== CG31879 (LD45607p), Drosophila melanogaster ==

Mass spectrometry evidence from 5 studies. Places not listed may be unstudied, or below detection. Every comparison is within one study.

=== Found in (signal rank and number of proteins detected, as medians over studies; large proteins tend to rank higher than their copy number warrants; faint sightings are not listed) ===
  flight muscle [no. 1400 of 2200 (1 study)]
  larva [no. 2700 of 5100 (2 studies, 1800 to 3500)]
  prepupa [no. 3300 of 6900 (1 study)]

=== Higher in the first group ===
  P. entomophila infection (16 h) vs uninfected [dissected guts of adult male Drosophila melanogaster]: 1.6x (n=5)
  P. entomophila infection (16 h) vs uninfected [dissected guts of adult female Drosophila melanogaster]: 2.2x (n=5)

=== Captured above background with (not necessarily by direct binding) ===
  UV crosslinked vs non-crosslinked [oligo-dT polyA+ RNA pull-downs from Drosophila S2 cells]: 5.1x (n=3)
  formaldehyde crosslinked vs non-crosslinked [oligo-dT polyA+ RNA pull-downs from Drosophila S2 cells]: 5.5x (n=3)